**Vitis vinifera Beta-glucosidase (VIT_00s0220g00070) [F6H7V7]**

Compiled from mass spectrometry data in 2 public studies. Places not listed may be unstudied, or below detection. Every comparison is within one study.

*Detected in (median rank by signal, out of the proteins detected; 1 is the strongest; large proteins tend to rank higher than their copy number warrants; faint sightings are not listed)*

berry skin  rank 140 of 1000 (1 study)
berry skin (Vitis vinifera with Vitis labrusca)  rank 140 of 820 (1 study)
berry skin (Vitis vinifera with Vitis berlandieri with Vitis riparia)  rank 170 of 1000 (1 study)
leaf petiole (Vitis vinifera with Grapevine red blotch virus)  rank 1400 of 4000 (1 study)
leaf petiole  rank 1500 of 3900 (1 study)
leaf (Vitis vinifera with Grapevine red blotch virus)  rank 2000 of 3000 (1 study)